## Fbln1 (Fibulin-1), Mus musculus

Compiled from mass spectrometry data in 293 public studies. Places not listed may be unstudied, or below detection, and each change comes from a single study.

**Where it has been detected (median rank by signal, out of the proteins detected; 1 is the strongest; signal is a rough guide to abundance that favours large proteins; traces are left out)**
- calvaria  #67 of 4600 (1 study)
- amniotic fluid  #23 of 530 (1 study)
- intestinal crypts  #200 of 4100 (1 study)
- cerebrospinal fluid  #120 of 900 (8 studies, middle half 100 to 130)
- ascites  #200 of 1500 (2 studies, 200 to 210)
- forearm bone  #450 of 6400 (1 study)
- seminal vesicle  #130 of 560 (1 study)
- cardiac outflow tract  #470 of 6200 (1 study)
- pelvis  #480 of 6100 (1 study)
- blood serum  #170 of 680 (4 studies, 140 to 210)
- cornea (Mus musculus with Homo sapiens)  #180 of 830 (1 study)
- thoracic aorta  #590 of 7900 (1 study)
- synovial fluid  #300 of 2000 (1 study)
- skeletal muscle endothelial cells  #210 of 810 (1 study)
- blood plasma  #160 of 450 (18 studies, middle half 140 to 180)
- cornea  #260 of 1000 (2 studies, 180 to 340)
- podocytes  #760 of 7400 (1 study)
- urine  #410 of 2000 (1 study)
- efferent mesenteric lymph  #180 of 350 (1 study)
- neuroblastoma tumor  #860 of 8200 (2 studies, 760 to 960)
- pancreatic ductal adenocarcinoma xenograft (Homo sapiens with Mus musculus)  #540 of 2800 (1 study)
- afferent mesenteric lymph  #200 of 330 (1 study)
- femur  #880 of 6200 (1 study)
- stomach  #1000 of 7700 (3 studies, 810 to 1200)
- posterior presomitic mesoderm  #990 of 7400 (1 study)
- blood plasma (Mus musculus with Candida albicans)  #250 of 450 (1 study)
- heart endothelial cells  #340 of 820 (1 study)
- tendon  #660 of 3000 (2 studies, 530 to 800)
- anterior presomitic mesoderm  #1100 of 7500 (1 study)
- somites  #1100 of 7500 (1 study)
- aortic arch  #540 of 1700 (1 study)
- bronchoalveolar lavage fluid  #590 of 1900 (2 studies, 300 to 870)
- right atrium  #1000 of 5500 (2 studies, 810 to 1200)
- NSC-34 cells  #1100 of 6300 (1 study)
- Hoxb8-FL cells  #700 of 2600 (1 study)
- Neuro-2a cells  #1200 of 6900 (3 studies, 1100 to 1500)
- embryo head  #1300 of 7400 (1 study)
- lung endothelial cells  #450 of 900 (1 study)
- colon (Mus musculus with Citrobacter rodentium)  #1000 of 4700 (1 study)
- tenocytes  #1200 of 6200 (1 study)
- aorta  #1000 of 4000 (4 studies, 770 to 1000)
- superior mesenteric artery  #790 of 2400 (1 study)
- glomerulus  #1300 of 6100 (5 studies, 1000 to 2100)
- colon  #940 of 3300 (12 studies, middle half 820 to 1200)
- visceral adipose tissue  #1400 of 6300 (2 studies, 1100 to 1700)
- cerebral microvessels  #850 of 2300 (1 study)
- primary myoblasts  #1400 of 6000 (1 study)
- cortical astrocytes  #1500 of 6500 (1 study)
- large intestine  #1600 of 7300 (1 study)
- aortic root  #920 of 2400 (1 study)
- forepaw  #1100 of 3500 (1 study)
- pancreatic islets  #1600 of 7200 (2 studies, 380 to 2900)
- mammary xenograft tumor (Homo sapiens with Mus musculus)  #1700 of 8100 (1 study)
- epididymal white adipose tissue  #1400 of 5300 (4 studies, 770 to 1800)
- left atrium  #1400 of 5300 (2 studies, 1300 to 1600)
- head  #1600 of 5800 (1 study)
- lung tumor  #1500 of 5000 (2 studies, 1400 to 1600)
- diaphragm  #1600 of 6100 (1 study)
- jejunum  #1600 of 5400 (3 studies, 1300 to 1900)
- tail tendon  #1000 of 2300 (1 study)
- embryo  #1600 of 5400 (2 studies, 1500 to 1700)
- cecum  #1400 of 4200 (1 study)
- intestine  #2000 of 7600 (3 studies, 1400 to 2100)
- ovary  #1900 of 6900 (2 studies)
- cardiomyocytes  #1800 of 5500 (1 study)
- lung  #1800 of 5700 (18 studies, middle half 1100 to 2100)
- neural progenitor cells  #1200 of 2400 (1 study)
- bone marrow-derived macrophages  #1900 of 6200 (3 studies, 1000 to 3700)
- gonadal adipose tissue  #2000 of 6400 (1 study)
- reticulocytes  #1200 of 2500 (1 study)
- muscle-tendon junction  #1500 of 3400 (1 study)
- bone marrow-derived macrophages (Mus musculus with Mycobacterium avium)  #1200 of 2100 (1 study)
- colon epithelial cells  #2200 of 7300 (2 studies, 1200 to 3100)
- subcutaneous adipose tissue  #2100 of 6200 (2 studies, 1400 to 2800)
- small intestine  #2200 of 6900 (1 study)
- colon epithelium (Mus musculus with Citrobacter rodentium)  #2200 of 6300 (1 study)
- corpus callosum  #1800 of 4500 (1 study)
- sciatic nerve  #2300 of 6400 (5 studies, 1800 to 3200)
- adipose tissue  #2300 of 6500 (1 study)
- skin  #1500 of 2700 (3 studies, 900 to 1800)
- distal colon  #2300 of 6000 (1 study)
- TtT/GF cells  #1300 of 2000 (1 study)
- heart  #2000 of 4500 (18 studies, middle half 1900 to 2400)
- cardiac endothelial cells  #1400 of 2100 (1 study)
- oocytes  #1600 of 2800 (2 studies, 1000 to 2200)
- kidney  #2400 of 5900 (15 studies, middle half 1800 to 2800)
- intestinal organoids  #2100 of 4400 (2 studies, 1200 to 3000)
- tibialis anterior muscle  #1800 of 3000 (1 study)
- heart left ventricle  #2200 of 4600 (4 studies, 2000 to 2900)
- subcutaneous white adipose tissue  #2600 of 6100 (3 studies, 2200 to 2800)
- kidney glomerulus  #3100 of 8800 (1 study)
- back skin  #2000 of 3600 (1 study)
- muscle  #2000 of 3500 (1 study)
- embryonic cerebral cortex  #2700 of 6200 (2 studies, 1800 to 3600)
- N9 microglia  #2800 of 6300 (1 study)
- proximal colon  #2700 of 5900 (1 study)
- right ventricle  #2500 of 4900 (3 studies, 2100 to 2600)
- CD4+ T cells  #3100 of 7500 (2 studies, 1900 to 4400)
- thymus  #3200 of 8000 (1 study)
- lung fibroblasts  #3100 of 7100 (1 study)
- pancreatic epithelial cells  #2700 of 5400 (1 study)
- bone marrow monocytes  #2400 of 4100 (1 study)
- gastric epithelial cells  #2600 of 4400 (1 study)
- soleus muscle  #2700 of 4800 (5 studies, 1300 to 3300)
- MEF cells  #2800 of 5100 (1 study)
- skeletal muscle  #3200 of 6500 (3 studies, 2300 to 3400)
- paw skin  #3300 of 6900 (2 studies, 3000 to 3600)
- ileum  #3100 of 6100 (1 study)
- neocortex  #2900 of 5100 (1 study)
- Paneth cells (Mus musculus with Salmonella enterica)  #2700 of 4600 (1 study)
- γδT17 cells  #3200 of 6100 (1 study)
- brain  #3600 of 7800 (3 studies, 620 to 7000)
- liver  #3400 of 6200 (35 studies, middle half 2700 to 4000)
- Paneth cells  #2900 of 4600 (1 study)
- brown adipose tissue  #3300 of 6000 (3 studies, 3000 to 3400)
- nucleus pulposus  #2900 of 4300 (1 study)
- left ventricle  #3100 of 4900 (4 studies, 2200 to 3800)
- CLU177 cells  #2900 of 4100 (1 study)
- immortalized bone marrow-derived macrophages  #3200 of 5100 (1 study)
- spleen  #4200 of 7800 (8 studies, middle half 3200 to 4400)
- cerebral cortex  #4200 of 7700 (2 studies, 3500 to 4800)
- C2C12 cells  #4100 of 7200 (1 study)
- striatum  #3600 of 5100 (1 study)
- testis  #4600 of 8500 (4 studies, 4000 to 5300)
- small cell lung cancer cells  #3800 of 5700 (1 study)
- skin fibroblasts  #3700 of 5400 (1 study)
- muscle stem cells  #4300 of 6900 (1 study)
- dorsal root ganglion  #4600 of 7900 (3 studies, 2900 to 4900)
- pancreas  #4600 of 7400 (2 studies, 4500 to 4800)
- cerebellum  #4200 of 6000 (1 study)
- fibroblasts  #5000 of 7900 (1 study)
- glomeruli  #5600 of 9700 (1 study)
- retina  #5100 of 7700 (1 study)
- intestinal epithelial cells  #5000 of 7300 (1 study)

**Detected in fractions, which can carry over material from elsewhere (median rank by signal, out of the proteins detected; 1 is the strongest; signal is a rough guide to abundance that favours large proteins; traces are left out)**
- Renca cells, extracellular vesicles  #22 of 840 (1 study)
- Matrigel, extracellular matrix  #28 of 460 (1 study)
- Melan-A cells, extracellular vesicles  #40 of 830 (1 study)
- pancreatic cancer cells, culture medium  #120 of 2800 (1 study)
- 67NR cells, extracellular vesicles  #54 of 510 (1 study)
- mouse embryonic fibroblasts, extracellular vesicles  #71 of 380 (1 study)
- cytotoxic T cells, extracellular vesicles  #140 of 1500 (1 study)
- keratinocytes, culture medium  #68 of 330 (1 study)
- brain endothelial cells, extracellular vesicles  #280 of 4900 (1 study)
- pancreatic cancer cell lines, culture medium  #110 of 650 (1 study)
- embryonic fibroblasts, culture medium  #200 of 2300 (2 studies, 170 to 240)
- 3T3-J2 fibroblasts, culture medium  #140 of 1100 (1 study)
- dermal fibroblasts, culture medium  #150 of 1200 (2 studies, 120 to 190)
- cancer-associated fibroblasts, culture medium  #300 of 3400 (1 study)
- Engelbreth-Holm-Swarm sarcoma, extracellular matrix  #210 of 1600 (1 study)
- fibroblasts, culture medium  #230 of 1900 (2 studies, 200 to 270)
- cultured cancer cell lines, extracellular vesicles  #200 of 1400 (1 study)
- bone marrow neutrophils, neutrophil extracellular traps (Mus musculus with SFTS virus)  #360 of 4200 (1 study)
- Melan-a cells, culture medium  #160 of 850 (1 study)
- Tm1 cells, culture medium  #180 of 940 (1 study)
- B16-F10 cells, extracellular vesicles  #230 of 1300 (1 study)
- primary hepatocytes, culture medium  #390 of 2900 (1 study)
- MC38 cells, culture medium  #330 of 1800 (1 study)
- SCLC cells, extracellular vesicles  #470 of 2300 (1 study)
- liver, extracellular matrix  #530 of 2800 (1 study)
- 8661 pancreatic cancer cells, culture medium  #520 of 2600 (1 study)
- lung, nuclear extract  #880 of 7400 (1 study)
- MC3T3-E1 cells, matrix vesicles  #480 of 1600 (1 study)
- tail tendon, soluble fraction  #750 of 2500 (1 study)

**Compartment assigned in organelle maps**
- cytoplasm (UniProt gives secreted and extracellular space)  liver

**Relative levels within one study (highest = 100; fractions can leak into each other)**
- right atrium 100, left atrium 52, right ventricle 19, left ventricle 16
- kidney 100, liver 77, brain 37
- stomach 100, large intestine 76, gonadal adipose tissue 55, lung 50, down to bone marrow 13
- fractions of neural stem cells: cytosol 100, whole 50, nucleus 11
- fractions of 4T1 cells: small extracellular vesicles 100, 2800 g pellet 43, large extracellular vesicles 15, motile vesicles 12

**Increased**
- low-quality vs standard-quality feeder layer, medium at 6 h — conditioned medium of lethally irradiated mouse 3T3-J2 fibroblast feeder cells — 1.7x (n=3)
- low-quality vs standard-quality feeder layer, medium at 16 h — conditioned medium of lethally irradiated mouse 3T3-J2 fibroblast feeder cells — 1.9x (n=3)
- high-fat diet vs normal chow diet — aorta arch of adult male Ldlr-/- mice — 2.8x (n=5)
- angiotensin II infusion vs saline — aorta segments of adult male Ldlr-/- mice — 2.2x (n=48)
- MYCi361 vs untreated, both activated — primary B cells from mouse lymph nodes — 2.2x (n=3)
- TLR9 ligand added vs none, in wild-type B cells stimulated with anti-IgM and anti-CD40 — splenic CD23+ B cells from mice, purified and stimulated in vitro — 2.4x (n=4)
- TLR9 ligand added vs none, in Rock1 knockout B cells stimulated with anti-IgM and anti-CD40 — splenic CD23+ B cells from mice, purified and stimulated in vitro — 2.6x (n=4)
- Emc3 knockout vs floxed control — brown adipose tissue of mice — 3.6x (n=3)
- DSS-induced colitis vs healthy control — colon of adult C57BL/6 mice — 1.6x (n=2)
- C. rodentium-attached vs non-attached cells, wild-type infection at 6 dpi — EpCAM+ colonic epithelial cells sorted from distal colon of C57BL/6 mice — 2.9x (n=3)
- C. rodentium-attached vs non-attached cells, CRM12 infection at 6 dpi — EpCAM+ colonic epithelial cells sorted from distal colon of C57BL/6 mice — 3.2x (n=3)
- CYLD-deficient vs wild-type, day 3 of reprogramming — mouse embryonic fibroblasts and early iPSC colonies during reprogramming with Yamanaka factors — 7.7x (n=3)
- CYLD-deficient vs wild-type, day 4 of reprogramming — mouse embryonic fibroblasts and early iPSC colonies during reprogramming with Yamanaka factors — 4.6x (n=3)
- 8 weeks high-fat diet vs 8 weeks regular chow — epididymal visceral white adipose tissue of mice — 2.2x (n=5)
- Fbn1 G234D/G234D homozygous mutant vs wild type — secretome of cultured mouse dermal fibroblasts — 1.6x (n=3)
- 96 h vs 0 h — mouse embryonic stem cell-derived gastruloids — quantified only in 96 h (n=3)
- 120 h vs 0 h — mouse embryonic stem cell-derived gastruloids — quantified only in 120 h (n=3)
- heterozygous Chchd10 mutant knock-in vs wild type — heart tissue of mice — 1.7x (n=4)
- differentiated enterocyte-like state (Wnt inhibition with IWP-2) vs crypt-like state (Wnt stimulation with CHIR99021) — mini-gut organoids grown from mouse Lgr5+ intestinal stem cells in Matrigel — 6x (n=3)
- differentiated (Wnt inhibition, IWP-2) vs crypt-like (Wnt stimulation, CHIR99021) — mini-gut organoids grown in Matrigel from mouse Lgr5+ intestinal stem cells — 6.4x (n=3)
- 4-OHT-induced Cdk8 deletion (Cdk8/19 knockout) vs ethanol vehicle — small intestinal organoids from VillinCreER T2 Cdk8 flox/flox Cdk19 knockout mice — 1.5x (n=3)
- unilateral ureteral obstruction vs sham operation — kidney of adult mice — quantified only in UUO (n=5)
- high-fat diet, L-NAME and chronic hypoxia vs standard chow diet — left ventricle of adult mice — 1.7x (n=5)
- CDAHFD vs regular chow — liver of mice — 1.7x (n=6)
- CCl4 vs olive oil control — liver of male C57BL/6 mice — 1.9x (n=3)
- hepatocyte Tsc1 knockout with RagA GTP vs wild type — livers of adult female mice after 24 h fasting — 1.6x (n=4)
- advanced NASH (fibrotic) vs normal — liver of mice — 1.8x (n=8)
- liver-specific Lonp1 knockout vs wild type — liver of mice — 1.6x (n=3)
- hepatocyte-specific Atg7 knockout vs control — cytoplasmic fraction of livers from 3-month-old C57BL/6 mice — 4.4x
- hepatocyte Atg7 knockout with p62 S351A vs control — cytoplasmic fraction of livers from 3-month-old C57BL/6 mice — 3.1x
- hepatocyte Atg7 knockout with p62 T352A vs control — cytoplasmic fraction of livers from 3-month-old C57BL/6 mice — 2.5x
- bleomycin-induced fibrosis at day 28 vs healthy day 0 — lung tissue of mice — 1.7x (n=4)
- Ba-EVs (periodontitis model) vs control EVs — extracellular vesicles from mouse macrophage cultures — 2x (n=3)
- postnatal day 15 vs day 10 — oocytes isolated from mouse ovaries — 1.8x (n=6)
- iRhom1 knockout vs wild type — secretome of primary mouse neurons in culture — 1.6x (n=6)
- Pkp2 conditional knockout vs control — right ventricle of mice — 1.4x (n=5)
- old vs young — back skin of mice — 1.4x (n=4)
- smooth muscle-specific LRP1 knockout vs wild type — superior mesenteric artery of 14-week-old mice — 2.8x (n=4)

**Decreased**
- day 17 vs day 11 — amniotic fluid of mouse fetuses — 1.8x (n=3)
- LPS and IL-4 (24 h) vs naive — CD19+ B cells sorted from lymph nodes of adult C57BL/6 mice — 2.8x (n=3)
- anti-CD40 + IL-4 (40 h) vs naive — B cells purified from lymph nodes of adult C57BL/6 mice — 4.4x (n=3)
- anti-IgM (40 h) vs naive — B cells purified from lymph nodes of adult C57BL/6 mice — 6.3x (n=3)
- anti-IgM + anti-CD40 (40 h) vs naive — B cells purified from lymph nodes of adult C57BL/6 mice — 7.7x (n=3)
- anti-IgM + anti-CD40 + IL-4 (40 h) vs naive — B cells purified from lymph nodes of adult C57BL/6 mice — 9.7x (n=3)
- anti-IgM + IL-4 (40 h) vs naive — B cells purified from lymph nodes of adult C57BL/6 mice — 9.1x (n=3)
- 5 days after Trypanosoma brucei brucei infection vs before infection, in haptoglobin-knockout mice — blood plasma of haptoglobin-knockout mice — 1.5x (n=4)
- 12 days after Trypanosoma brucei brucei infection vs before infection, in control Black mice — blood plasma of C57BL/6 (Black) mice — 2.2x (n=3)
- 12 days after Trypanosoma brucei brucei infection vs before infection, in haptoglobin-knockout mice — blood plasma of haptoglobin-knockout mice — 1.8x (n=3)
- malaria-associated ARDS at 7 days post-infection vs uninfected control — serum of adult male DBA/2 mice — 4.2x (n=4)
- malaria-associated ARDS at 9 days post-infection vs uninfected control — serum of adult male DBA/2 mice — 8.8x (n=4)
- malaria-associated ARDS at 7 days post-infection vs uninfected control — TCA/acetone-precipitated serum of adult male DBA/2 mice — 3.4x (n=4)
- malaria-associated ARDS at 9 days post-infection vs uninfected control — TCA/acetone-precipitated serum of adult male DBA/2 mice — 6x (n=4)
- 4 weeks vs 1 week of age — brain of C57BL/6J mice — 3.2x (n=9)
- 1 µM angiotensin II vs control — small extracellular vesicles from mouse brain endothelial cells — 1.7x (n=3)
- wild-type Citrobacter rodentium infection vs uninfected — intestinal epithelial cells isolated from the colon of mice — 1.6x (n=2)
- Coxiella burnetii infection vs uninfected — extracellular vesicles from J774 mouse macrophage cultures — 1.8x
- 4 weeks vs 1 week of age — kidney of C57BL/6J mice — 1.7x (n=10)
- NPLC0393 vs no NPLC0393, both with CCl4 — liver of male C57BL/6 mice — 1.6x (n=3)
- 4 weeks vs 1 week of age — liver of C57BL/6J mice — 2.9x (n=10)
- 450 mOsm/l medium vs 350 mOsm/l control, both at 37 °C — quiescent primary lung fibroblasts from mice, grown to confluence in culture — 1.6x (n=2)
- day 21 vs day 7 of osteogenic differentiation — matrix vesicles isolated from extracellular matrix of MC3T3-E1 mouse osteoblast cultures — 2.5x (n=3)
- BB94 vs DMSO — conditioned medium of cultured pancreatic cancer cells derived from KPCP mouse tumors — 1.5x (n=3)
- 24 h 2D culture of primary hepatocytes vs whole liver — primary hepatocytes isolated from liver of adult male C57BL/6NTac mice and 2D-cultured vs liver of adult male C57BL/6NTac mice — quantified only in Liver (n=8)
- 4 weeks vs 1 week of age — spleen of C57BL/6J mice — 2.3x (n=10)
- high-fat diet vs control diet — visceral white adipose tissue of adult male C57BL/6 mice — 1.7x (n=6)
- high-fat diet in low responders vs control diet — visceral white adipose tissue of adult male C57BL/6 mice — 1.9x (n=6)

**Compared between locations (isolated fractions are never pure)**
- MoVes vs small EVs — extracellular vesicles from mouse 4T1 breast cancer cells — 7.5x lower (n=3)
- distal vs proximal colon epithelium — Mus musculus — 2x higher (n=4)
- kidney vs brain — Mus musculus — 2.7x higher (n=2)
- kidney vs liver, ZT4 — Mus musculus nuclear extract — 2x higher (n=3)
- kidney vs liver, ZT7 — Mus musculus nuclear extract — 1.6x higher (n=3)
- left atrium vs left ventricle — heart tissue of mice — 2.8x higher (n=3)
- liver vs brain — Mus musculus — 2.1x higher (n=2)
- lung vs liver, ZT7 — Mus musculus nuclear extract — 8.2x higher (n=3)
- lung vs liver, ZT10 — Mus musculus nuclear extract — 12x higher (n=3)
- nucleus vs whole cell input — mouse neural stem cells — 4.5x lower (n=4)
- nucleus vs cytosol — mouse neural stem cells — 8.8x lower (n=4)
- right atrium vs right ventricle — heart tissue of mice — 5.2x higher (n=3)
- epithelial cell-enriched fraction vs whole jejunum tissue — Mus musculus — 3.6x lower (n=9)
- exosomes vs parental cell lysate — Mus musculus T-cell blasts — quantified only in CD4 exosomes (n=3)
- exosomes vs parental cell lysate — Mus musculus T-cell blasts — quantified only in CD8 exosomes (n=3)
- tendon vs central muscle — soleus muscle of mice, dissected into parts — 15x higher (n=4)
- tendon vs muscle-tendon junction — soleus muscle of mice, dissected into parts — 3.9x higher (n=4)